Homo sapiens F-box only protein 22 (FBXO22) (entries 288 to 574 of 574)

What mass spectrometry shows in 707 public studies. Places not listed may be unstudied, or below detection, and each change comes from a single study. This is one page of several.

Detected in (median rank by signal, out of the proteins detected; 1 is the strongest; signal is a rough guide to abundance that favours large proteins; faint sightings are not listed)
  LX-2 cells; #3500 of 7300 (2 studies, 3100 to 3900)
  SK-OV-3 cells; #2900 of 4900 (2 studies, 2500 to 3200)
  myocardium; #3200 of 6000 (1 study)
  colorectal cancer organoids; #3300 of 6300 (2 studies, 2800 to 3700)
  K029A cells; #3300 of 6600 (1 study)
  fibroblasts; #3500 of 7000 (4 studies, 3300 to 3600)
  substantia nigra; #3000 of 5200 (1 study)
  dentate gyrus; #2900 of 4900 (1 study)
  neurons; #3100 of 5800 (1 study)
  osteosarcoma cells; #3500 of 7100 (1 study)
  brain; #3100 of 5500 (2 studies, 1900 to 4300)
  embryonic stem cells; #3500 of 7200 (5 studies, 2600 to 4600)
  liver; #3000 of 5200 (8 studies, middle half 2600 to 3200)
  HUVEC; #3600 of 7500 (4 studies, 2400 to 4300)
  brainstem; #2600 of 4000 (1 study)
  K562 cells; #3500 of 6900 (16 studies, middle half 2800 to 4300)
  pancreatic stroma; #3100 of 5300 (1 study)
  RC-K8 cells; #3700 of 7800 (1 study)
  AC16 cells; #3400 of 6500 (2 studies, 2800 to 4000)
  fibroblasts (Homo sapiens with Murine respirovirus); #3600 of 7300 (1 study)
  bone marrow mesenchymal stem cells; #3100 of 5500 (2 studies, 2500 to 3800)
  lung microvascular endothelial cells; #2900 of 4600 (1 study)
  cerebral cortex; #3300 of 6100 (2 studies, 2400 to 4200)
  Panc-1 cells; #3400 of 6600 (5 studies, 2400 to 4300)
  cerebellum; #2600 of 3700 (1 study)
  brain organoids (Homo sapiens with Oropouche virus); #3100 of 5200 (1 study)
  hepatic stellate cells; #3400 of 6400 (1 study)
  astrocytes (Homo sapiens with Human immunodeficiency virus 1 with Severe acute respiratory syndrome coronavirus 2); #3200 of 5600 (1 study)
  breast tumor; #2900 of 4600 (3 studies, 2000 to 3000)
  OE33 cells; #3200 of 5500 (1 study)
  astrocytes (Homo sapiens with Severe acute respiratory syndrome coronavirus 2); #3200 of 5600 (1 study)
  cardiac endothelial cells; #3900 of 8400 (1 study)
  brain microvascular endothelial cells; #3100 of 5100 (4 studies, 2400 to 4200)
  CA1 region of hippocampus; #3200 of 5300 (1 study)
  embryoid bodies; #3700 of 7200 (1 study)
  OVCAR-8 cells; #3500 of 6600 (1 study)
  skin; #3100 of 5000 (2 studies, 2700 to 3500)
  ERα-CALUX cells; #3000 of 4700 (1 study)
  OCI-AML5 cells; #3300 of 5900 (1 study)
  perirhinal cortex; #3000 of 4900 (1 study)
  liver sinusoidal endothelial cells; #3600 of 6800 (1 study)
  vertebra; #3300 of 5700 (1 study)
  iPSC-derived astrocytes (Homo sapiens with JC polyomavirus); #3800 of 7600 (1 study)
  jejunal enterocytes; #3400 of 6200 (1 study)
  articular chondrocytes; #3700 of 7200 (1 study)
  valve interstitial cells; #3800 of 7600 (1 study)
  Ishikawa cells; #3600 of 6800 (1 study)
  KYSE-270 cells; #4000 of 8300 (1 study)
  OCI-AML3 cells; #3100 of 5100 (2 studies, 2700 to 3600)
  OCI-AML2 cells; #3200 of 5200 (2 studies, 3000 to 3400)
  iPSC-derived cardiomyocyte differentiation culture; #2900 of 4400 (1 study)
  ML-2 cells; #3400 of 5800 (1 study)
  UT-7 cells; #3400 of 5900 (1 study)
  PC-3 cells; #3800 of 7200 (6 studies, 1800 to 5100)
  kidney tubules; #3100 of 5000 (1 study)
  iPSC-derived cardiac cells; #3700 of 6800 (1 study)
  CD4+ T cells; #3900 of 7700 (2 studies, 3400 to 4500)
  hESC-derived organoids; #3800 of 7200 (1 study)
  dermal fibroblasts; #3400 of 5700 (6 studies, 1800 to 3800)
  hTERT RPE-1 cells; #4000 of 7800 (2 studies, 3100 to 4900)
  double-positive cells; #3400 of 5800 (1 study)
  kidney endothelial cells; #4100 of 8500 (1 study)
  iPSC-derived neuronal cells; #3900 of 7600 (1 study)
  MEG-01 cells; #3900 of 7300 (2 studies, 3200 to 4500)
  A1847 cells; #3000 of 4400 (1 study)
  PL-21 cells; #3400 of 5700 (1 study)
  iPSC-derived retinal pigment epithelium; #4000 of 7600 (1 study)
  umbilical vein endothelial cells; #3500 of 5900 (3 studies, 2900 to 4100)
  transplanted colon organoids; #3200 of 4700 (1 study)
  BT-20 cells; #3600 of 6000 (2 studies, 2500 to 4700)
  SK-MEL-28 cells; #4800 of 11000 (1 study)
  lung endothelial cells; #4300 of 8500 (1 study)
  left ventricle; #3800 of 6700 (2 studies, 3700 to 3900)
  SD-1 cells; #3500 of 5700 (1 study)
  liver endothelial cells; #4300 of 8400 (1 study)
  Flp-In T-REx 293 cells; #4200 of 8300 (1 study)
  CD34+ hematopoietic stem/progenitor cells; #3900 of 7000 (1 study)
  Huh7 cells (Homo sapiens with MERS coronavirus); #3900 of 6900 (1 study)
  thoracic aorta; #3900 of 6800 (1 study)
  NCI-H1568 cells; #4000 of 7200 (1 study)
  organotypic epidermis; #3800 of 6700 (1 study)
  colon goblet cells; #3900 of 6800 (1 study)
  LS174T cells; #3700 of 6000 (1 study)
  SKM-1 cells; #3700 of 6000 (1 study)
  PLB-985 cells; #3600 of 5900 (1 study)
  iPSC-derived endothelial cells; #3900 of 6700 (1 study)
  tumor; #3800 of 6200 (1 study)
  HPAC cells; #3800 of 6100 (1 study)
  neutrophils; #3400 of 5000 (1 study)
  pancreatic duct-like organoids; #3400 of 5000 (2 studies, 2600 to 4200)
  colon; #3600 of 5600 (2 studies, 3100 to 4200)
  MelJuSo cells; #3900 of 6700 (1 study)
  temporal cortex; #3300 of 4800 (2 studies, 2900 to 3700)
  U-937 cells; #3900 of 6400 (3 studies, 2800 to 3900)
  bladder cancer cell lines; #3400 of 4900 (1 study)
  NALM-6 cells; #4400 of 8100 (1 study)
  peripheral blood leukemia cells; #3700 of 5700 (2 studies, 3600 to 3700)
  EOL-1 cells; #3700 of 5900 (1 study)
  GP2d cells; #3800 of 6200 (1 study)
  Burkitt lymphoma tumor; #3400 of 4900 (1 study)
  naive T cells; #3600 of 5400 (1 study)
  HUVEC-CS cells; #3800 of 5900 (1 study)
  1BR3-hTERT cells; #4200 of 7400 (1 study)
  EA.hy926 cells; #4400 of 7900 (2 studies, 3300 to 5400)
  metastatic pancreatic ductal adenocarcinoma tumor; #4100 of 7000 (1 study)
  THP-1 macrophages; #3700 of 5600 (1 study)
  MM6 cells; #3800 of 5900 (1 study)
  TEX cells; #4000 of 6800 (1 study)
  Hep3B2.1-7 cells; #4000 of 6600 (1 study)
  H460 cells; #4000 of 6500 (1 study)
  UM-UC-3 cells; #3600 of 5200 (1 study)
  H4 cells; #3500 of 5100 (1 study)
  TIG-3 cells; #4100 of 6700 (1 study)
  NB4 cells; #3900 of 6000 (1 study)
  skull; #3600 of 5100 (1 study)
  HEL92.1.7 cells; #3800 of 5800 (1 study)
  gastric cancer cell lines; #4300 of 7500 (1 study)
  pancreatic tumor; #4600 of 8200 (2 studies, 4300 to 4900)
  cultured breast cell line; #4200 of 6900 (1 study)
  KG-1 cells; #3900 of 6000 (1 study)
  pelvis; #3700 of 5400 (1 study)
  glioma stem cells; #4700 of 8500 (2 studies)
  kidney cortex; #4000 of 6200 (1 study)
  blood outgrowth endothelial cells; #4700 of 8300 (1 study)
  prostate cancer organoids; #4300 of 7100 (1 study)
  NCI-H660 cells; #5000 of 9500 (1 study)
  tumor pericytes; #3800 of 5600 (1 study)
  anterior lens capsule; #3800 of 5500 (1 study)
  blastocyst; #4000 of 5800 (1 study)
  SNU-423 cells; #4200 of 6600 (1 study)
  HFFF-TERT fibroblasts (Homo sapiens with human cytomegalovirus); #4000 of 5800 (1 study)
  mesenchymal stem cells; #4500 of 7200 (2 studies, 4400 to 4500)
  SET-2 cells; #4000 of 5900 (1 study)
  LP-1 cells; #4800 of 8100 (1 study)
  NCI-H929 cells; #4900 of 8500 (1 study)
  midbrain organoids; #4200 of 6300 (1 study)
  liver spheroids; #4100 of 5900 (1 study)
  OPM-2 cells; #4800 of 8100 (1 study)
  osteoblasts; #4500 of 7100 (1 study)
  foreskin fibroblasts; #4600 of 7200 (1 study)
  Mono-Mac-6 cells; #4200 of 6000 (1 study)
  prefrontal cortex; #5000 of 8500 (1 study)
  fibroblasts (Homo sapiens with human cytomegalovirus); #4400 of 6600 (1 study)
  BJ-5ta cells; #4400 of 6400 (1 study)
  iPSC-derived macrophages; #5300 of 9100 (1 study)
  pericytes; #4500 of 6500 (1 study)
  OV231 cells; #4700 of 7200 (1 study)
  KBM-7 cells; #4800 of 7500 (1 study)
  pericytes (Homo sapiens with Human immunodeficiency virus 1 with Severe acute respiratory syndrome coronavirus 2); #4500 of 6500 (1 study)
  white matter; #4700 of 6900 (1 study)
  JJN-3 cells; #5700 of 8400 (1 study)
  SNU-C5 cells (Homo sapiens with Escherichia coli); #6200 of 9100 (1 study)
  head and neck squamous cell carcinoma tumor; #6300 of 9200 (1 study)
  D283 Med cells; #6700 of 9600 (1 study)

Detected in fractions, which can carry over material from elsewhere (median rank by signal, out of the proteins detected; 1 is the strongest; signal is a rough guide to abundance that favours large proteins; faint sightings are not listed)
  HT-1197 cells, amyloid fraction; #400 of 1500 (1 study)
  HEK293F cells, cytoplasm; #1200 of 5700 (1 study)
  hippocampus, RIPA buffer extract; #1200 of 4200 (1 study)
  fibroblasts, cytosol; #1800 of 6100 (1 study)

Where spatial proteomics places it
  cytosol; U2OS cells, Flp-In 293 cells, HEK293 cells, SGBS preadipocytes, iNeurons, iPSC-CMs, CFBE41o- cells, A549 cells
  cytosol, including cytoskeleton; HCC827 cells, NCI-H322 cells, U251 cells

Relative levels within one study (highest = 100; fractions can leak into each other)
  MCF7 cells 100, LCC2 cells 85, HCC1569 cells 72, HCC1937 cells 66, down to HCC1187 cells 33
  MCF7 cells 100, T47D cells 99, CAL-51 cells 86, SUM149PT cells 70, down to MDA-MB-157 cells 48
  MV4-11 cells 100, SIG-M5 cells 87, MOLM-13 cells 86, ML-2 cells 72, down to ME-1 cells 9
  SK-MEL-3 cells 100, SK-MEL-1 cells 56, G-361 cells 54, RPMI-7951 cells 41, down to A375 cells 17
  SU.86.86 cells 100, COR-L24 cells 73, TT cells 60, KYSE-270 cells 37
  HepG2 cells 100, HuH-1 cells 93, HuH-6 cells 87, Huh7 cells 42, down to PLC/PRF/5 cells 13
  LPS141 cells 100, MCF7 cells 99, Jurkat cells 88, SK-MEL-2 cells 66, down to K562 cells 19
  AsPC-1 cells 100, Panc 10.05 cells 92, MIA PaCa-2 cells 91, PANC-1 cells 60, down to SW1990 cells 17
  HepG2 cells 100, HuH-1 cells 93, Huh-6 cells 87, Huh7 cells 42, down to PLC/PRF/5 cells 13
  NCI-H1437 cells culture medium 100, NCI-H23 cells culture medium 88, NCI-H1975 cells culture medium 41
  A2780 cells 100, JHOC-5 cells 86, SK-OV-3 cells 44, OVSAHO cells 42, down to KURAMOCHI cells 13
  fractions of neural stem cells: cytosol 100, whole 91, nucleus 50
  fractions of HEK293T cells: REEP5-positive ER membrane vesicles 100, whole 64, microsomes 52

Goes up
  riboflavin-deficient vs 1 µM riboflavin medium, 144 h, in human A375 melanoma cells: 1.6× (n=5)
  actinomycin D + nutlin-3a vs untreated, in human A549 lung carcinoma cells (lysate): 11× (n=3)
  bleomycin (60 ug/mL, 72 h) vs DMSO control, in human A549 lung adenocarcinoma cells: 2.8× (n=5)
  cisplatin vs dimethylformamide vehicle, in human A549 lung carcinoma cells: 2.4× (n=5)
  4 Gy ionizing radiation vs unirradiated, both PRDX6 knockdown, in human A549 lung carcinoma cells: 1.7× (n=3)
  tubercidin vs DMSO, SARS-CoV infected, in human A549-ACE2 cells: 1.7× (n=4)
  tubercidin vs DMSO, SARS-CoV-2 infected, in human A549-ACE2 cells: 1.6× (n=4)
  CHIR99021 vs untreated, in concentrated conditioned medium of human bone marrow-derived multipotent stromal cells cultured in serum-free medium: 1.6× (n=4)
  CHIR99021 plus IFN-gamma vs untreated, in concentrated conditioned medium of human bone marrow-derived multipotent stromal cells cultured in serum-free medium: 1.9× (n=4)
  SARS-CoV-2 infection (24 h) vs mock, in human Calu-3 cells: 1.4× (n=3)
  covalent PIN1 inhibitor CL41 vs DMSO, in cultured human cells: 1.4× (n=2)
  covalent PIN1 inhibitor CL71 vs DMSO, in cultured human cells: 1.5× (n=2)
  60 days of differentiation vs undifferentiated stem cells, in human neocortex-derived neuroepithelial stem cell cultures: 1.7× (n=3)
  120 days of differentiation vs undifferentiated stem cells, in human neocortex-derived neuroepithelial stem cell cultures: 1.9× (n=2)
  chronic heat stress 39 °C for 4 days vs 37 °C, wild type, in human HEK293T cells: 1.6× (n=3)
  chronic heat stress 39 °C for 4 days vs 37 °C, Hsp90β knockout, in human HEK293T cells: 1.7× (n=3)
  MG132 vs DMSO in cysteine-free medium, in human HEK293T cells: 2.1× (n=4)
  MLN4924 vs DMSO in cysteine-free medium, in human HEK293T cells: 1.9× (n=4)
  MG132 (from 2 h after infection) vs no MG132, in vaccinia virus infection at 12 h, in human HFFF-TERT fibroblasts: 4.8× (n=3)
  miR-940 overexpression vs control pre-miR transfection, in human HT-1080 fibrosarcoma cells: 1.6× (n=4)
  Inflachromene (5 days) vs untreated, in proliferative early-passage human IMR90 lung fibroblasts: 2.7× (n=3)
  day 1 vs day 0 of neuronal differentiation, in H9 human embryonic stem cells differentiating into induced neurons by NGN2 induction: 1.4× (n=2)
  day 2 vs day 0 of neuronal differentiation, in H9 human embryonic stem cells differentiating into induced neurons by NGN2 induction: 2× (n=2)
  day 4 vs day 0 of neuronal differentiation, in H9 human embryonic stem cells differentiating into induced neurons by NGN2 induction: 2.8× (n=2)
  day 6 vs day 0 of neuronal differentiation, in H9 human embryonic stem cells differentiating into induced neurons by NGN2 induction: 2.1× (n=2); this study has 3 more such comparisons
  iPSC 201B7 vs parental dermal fibroblasts, in human induced pluripotent stem cells 201B7 vs human dermal fibroblasts HDF1388 in culture: 2× (n=3)
  day 1 vs day 0 of doxycycline-induced NGN3 differentiation, in human NGN3-inducible iPSC-derived neurons (NGN3m line) differentiated in culture: 4.2× (n=3)
  day 3 vs day 0 of doxycycline-induced NGN3 differentiation, in human NGN3-inducible iPSC-derived neurons (NGN3m line) differentiated in culture: 6.2× (n=3)
  IGF1 supplementation vs none, day 10 of differentiation, in primary human myotubes differentiated in culture from skeletal muscle myoblasts in serum-free medium: 1.6× (n=4)
  day 10 vs day 1 of differentiation, with IGF1, in primary human myotubes differentiated in culture from skeletal muscle myoblasts in serum-free medium: 1.7× (n=4)
  48 h after enzymatic dissociation vs undissociated monolayer, in human induced pluripotent stem cell-derived retinal pigment epithelium monolayers: 1.3× (n=3)
  FT671 vs DMSO, undifferentiated, in human SH-SY5Y neuroblastoma cells: 1.9× (n=3)
  2% DMSO vs N2B27 medium without DMSO, in human naive pluripotent stem cells differentiated in 2D culture toward trophectoderm: 1.6×
  Nutlin-3a (24 h) vs DMSO, in parental cells, in human U2OS osteosarcoma cells: 1.7× (n=10)
  H2O2 (20 min) vs untreated, in chromatin fraction of human U2OS cells: 6.9× (n=4)
  H2O2 (60 min) vs untreated, in chromatin fraction of human U2OS cells: 17× (n=4)
  100 mM ethanol for 48 h vs untreated, in human VL-17A cells (HepG2 derivative overexpressing alcohol dehydrogenase and CYP2E1): 1.7× (n=5)

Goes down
  long-term zinc treatment vs untreated, in human 22Rv1 prostate cancer cells: 1.7× (n=3)
  BT-549 triple-negative breast cancer cells vs non-tumorigenic MCF-10A cells, in human BT-549 breast cancer cells vs human MCF-10A breast epithelial cells: 9.9× (n=9)
  TNFa-mix vs untreated, in human Caco-2 cells: 1.7× (n=6)
  ancestral SARS-CoV-2 (7 days) vs UV-inactivated ancestral virus, in human Calu-3 lung adenocarcinoma cells: 1.3× (n=3)
  1% O2 vs 20% O2 for 7 days, in primary human coronary artery endothelial cells cultured for 7 days: quantified only in 20% O2 (n=5)
  cortical organoids (IDMA medium) vs undifferentiated iPSCs, in 10-week cortical organoids differentiated from human induced pluripotent stem cells vs human induced pluripotent stem cells (UCLiOO017-A-1 line): 8.1× (n=3)
  cortical organoids (BrainPhys medium) vs undifferentiated iPSCs, in 10-week cortical organoids differentiated from human induced pluripotent stem cells vs human induced pluripotent stem cells (UCLiOO017-A-1 line): 4.9× (n=3)
  orthochromatic stage vs polychromatophilic stage, in FACS-sorted erythroid cells from in vitro differentiation of human CD34+ hematopoietic stem and progenitor cells: 2.1× (n=4)
  BI03058451 (1 µM, 24 h) vs DMSO, in human HEK293 cells: 1.5× (n=3)
  cycloheximide (100 µg/ml, 24 h) vs DMSO, in human HEK293 cells: 1.5× (n=3)
  CC-885 (1 µM, 24 h) vs DMSO, in human HEK293 cells: 1.4× (n=3)
  hypoxia (1% O2, 1 week) vs normoxia (21% O2), in human HEK293 wild-type cells: 3.7× (n=3)
  cPDS vs untreated, in human HEK293T cells: 1.7× (n=5)
  TIMMDC1 knockout vs wild type, in human HEK293T cells: 1.7× (n=3)
  HCMV infection (48 h) vs mock, in ZAP knockout cells, in human HFF-1 foreskin fibroblasts: 1.5× (n=4)
  vaccinia virus 6 h vs 18 h mock, in human HFFF-TERT fibroblasts: 1.8× (n=3)
  vaccinia virus 8 h vs 18 h mock, in human HFFF-TERT fibroblasts: 2.7× (n=3)
  vaccinia virus 12 h vs 18 h mock, in human HFFF-TERT fibroblasts: 5.1× (n=3)
  vaccinia virus 18 h vs 18 h mock, in human HFFF-TERT fibroblasts: 7× (n=3)
  vaccinia virus vs mock, both with AraC for 6 h, in human HFFF-TERT fibroblasts: 1.8× (n=3)
  MVA infection (4 h) vs mock-infected, in human HFFF-TERT telomerase-immortalised foreskin fibroblasts: 4.5× (n=2)
  MVA infection (8 h) vs mock-infected, in human HFFF-TERT telomerase-immortalised foreskin fibroblasts: 4.6× (n=2)
  MVA infection (12 h) vs mock-infected, in human HFFF-TERT telomerase-immortalised foreskin fibroblasts: 5.3× (n=2)
  MVA infection (18 h) vs mock-infected, in human HFFF-TERT telomerase-immortalised foreskin fibroblasts: 5× (n=2)
  MVA infection with cytosine arabinoside (18 h) vs mock-infected, in human HFFF-TERT telomerase-immortalised foreskin fibroblasts: 4.6× (n=2)
  narciclasine (24 h) vs DMSO, in human HMC3 microglial cells: 1.8× (n=3)
  Torin2 (24 h) vs DMSO, in human HMC3 microglial cells: 2.4× (n=3)
  PSTK knockout vs wild type, in human HT-1080 cells: 1.5× (n=5)
  PSTK knockout vs wild type, both treated with BSO, in human HT-1080 cells: 1.8× (n=5)
  10 mM FAC vs untreated, in human Huh7 hepatoma cells: 1.5× (n=4)
  10 mM FAC with copper vs untreated, in human Huh7 hepatoma cells: 1.6× (n=4)
  Ngn2-induced neurons (18 days) vs hiPSCs, in human hiPSC-derived Ngn2-induced neurons vs human hiPSCs: 2.1× (n=2)
  day 5 vs day 3 of doxycycline-induced NGN3 differentiation, in human NGN3-inducible iPSC-derived neurons (NGN3m line) differentiated in culture: 3.9× (n=3)
  day 7 of differentiation vs day 0 iPSCs, in human Ff-I01 iPSCs differentiated into hepatocyte-like cells in 2D culture: 1.9× (n=3)
  day 9 of differentiation vs day 0 iPSCs, in human Ff-I01 iPSCs differentiated into hepatocyte-like cells in 2D culture: 1.6× (n=3)
  day 11 of differentiation vs day 0 iPSCs, in human Ff-I01 iPSCs differentiated into hepatocyte-like cells in 2D culture: 2.2× (n=3)
  day 13 of differentiation vs day 0 iPSCs, in human Ff-I01 iPSCs differentiated into hepatocyte-like cells in 2D culture: 2.9× (n=3); this study has 2 more such comparisons
  basal-out suspension culture vs Matrigel culture, both in differentiation medium for 6 days, in human jejunal enteroids derived from adult stem cells: 1.7× (n=4)
  apical-out suspension culture vs Matrigel culture, both in differentiation medium for 6 days, in human jejunal enteroids derived from adult stem cells: 2.7× (n=4)
  10 nM R1881 vs ethanol vehicle, in human LNCaP cells grown in charcoal-stripped serum medium: 2.7× (n=3)
  day 15 of differentiation vs day 0, wild type, in human LUHMES cells differentiated towards neurons in culture: 2.4× (n=3)
  MDA-MB-231 triple-negative breast cancer cells vs non-tumorigenic MCF-10A cells, in human MDA-MB-231 breast cancer cells vs human MCF-10A breast epithelial cells: 13× (n=9)
  PMA (96 h) vs untreated, in human MO3.13 oligodendroglial cell line: 1.6× (n=3)
  100 nM crenolanib vs DMSO control, in human MOLM-14 acute myeloid leukemia cells: 1.3× (n=3)
  vvDD-IL2 vaccinia virus infection vs mock, in human PANC-1 pancreatic carcinoma cells: 1.4× (n=4)
  PRLX-93936 (500 nM, 10 h) vs DMSO, in human PANC-1 pancreatic cancer cells: 1.5× (n=3)
  500 nM brequinar (7 days) vs DMSO, in human PaTu-8902 pancreatic cancer cells: 1.4× (n=3)
  PC3 prostate cancer cells vs benign RWPE-1 cells, both in MEM, in human PC3 prostate cancer cells vs human RWPE-1 benign prostate epithelial cells: 2.5× (n=3)
  STAU1 knockdown vs control, in human RD embryonal rhabdomyosarcoma cells: 1.7× (n=3)
  day 3 vs day 0 of neuronal induction, 2D culture, in human ReNcell neural stem cells differentiated into neurons: 1.5× (n=2)
  day 8 vs day 0 of neuronal induction, 2D culture, in human ReNcell neural stem cells differentiated into neurons: 1.5× (n=2)
  day 18 vs day 0 of neuronal induction, 2D culture, in human ReNcell neural stem cells differentiated into neurons: 1.4× (n=2)
  differentiated vs undifferentiated, wild type, in human SH-SY5Y neuroblastoma cells: 2.6× (n=3)
  3D culture vs 2D culture, in human SK-HEP-1 hepatocellular carcinoma cells: 1.6× (n=4)
  EZH2 inhibitor vs DMSO, in human SU-DHL-6 diffuse large B cell lymphoma cells: 1.8× (n=4)
  DOT1L inhibitor plus EZH2 inhibitor vs DMSO, in human SU-DHL-6 diffuse large B cell lymphoma cells: 2.3× (n=4)
  MVA infection (4 h) vs mock-infected (4 h), in PMA-differentiated human THP-1 macrophages: 3.4× (n=2)
  MVA infection (12 h) vs mock-infected (12 h), in PMA-differentiated human THP-1 macrophages: 9.6× (n=2)
  MVA infection with cytosine arabinoside (12 h) vs mock-infected (12 h), in PMA-differentiated human THP-1 macrophages: 5.7× (n=2)
  PMA-differentiated M0 macrophages vs undifferentiated THP-1 monocytes, in PMA-differentiated human THP-1 macrophages vs human THP-1 cells: 1.6× (n=3)
  laminar shear stress vs static, in human umbilical vein endothelial cells (HUVEC) cultured under flow or static conditions: 2.1× (n=4)
  oscillatory shear stress vs static, in human umbilical vein endothelial cells (HUVEC) cultured under flow or static conditions: 2.3× (n=4)

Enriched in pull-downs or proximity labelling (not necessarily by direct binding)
  RBM42-APEX2 pull-down vs parental control without APEX2, both etoposide-treated, in streptavidin pull-downs of biotinylated nuclear proteins from human HCT116 cells: quantified only in RBM42-APEX2 etoposide (n=3)
  AGT-Mi-expressing cells vs untransfected cells, anti-AGT pull-down, in anti-AGT immunoprecipitates from human HEK293 cells: 3.5× (n=3)
  GFP-NRBP1 pull-down vs wild-type cells (no GFP), untreated, in anti-GFP pull-downs from human HEK293 cells: 2.3× (n=5, technical repeats)
  GFP-NRBP1 pull-down vs wild-type cells (no GFP), both treated with 0.5 M sorbitol for 30 min, in anti-GFP pull-downs from human HEK293 cells: 2.1× (n=5, technical repeats)
  FLAG-USP19 pull-down vs FLAG-MXRA8 pull-down, in anti-FLAG pull-downs from human HEK293T cells: 2.5× (n=4)

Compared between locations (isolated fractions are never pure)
  embryonal carcinoma cells vs foreskin fibroblasts, in Homo sapiens: quantified only in EC cells (n=3)
  nucleus vs cytosol, resting cells, in Homo sapiens CD4+ T cells: 2.3× lower (n=3)
  membrane/organelle fraction vs cytosol, resting cells, in Homo sapiens CD4+ T cells: 2.6× lower (n=3)
  fibroblasts vs iPSCs, in Homo sapiens: 1.5× lower (n=3)
  nuclear fraction vs cytoplasmic fraction, in Homo sapiens HEK293F cells: 1.7× lower (n=4)
  HepG2 cells vs PH5CH hepatocytes, in Homo sapiens: 3.1× higher (n=3)
  KURAMOCHI vs OVSAHO cells, in Homo sapiens: 3.1× lower (n=6)
  KURAMOCHI vs CAOV3 cells, in Homo sapiens: 2.8× lower (n=6)
  nucleus vs whole cell input, in human neural stem cells: 1.7× lower (n=4)
  nucleus vs cytosol, in human neural stem cells: 1.9× lower (n=4)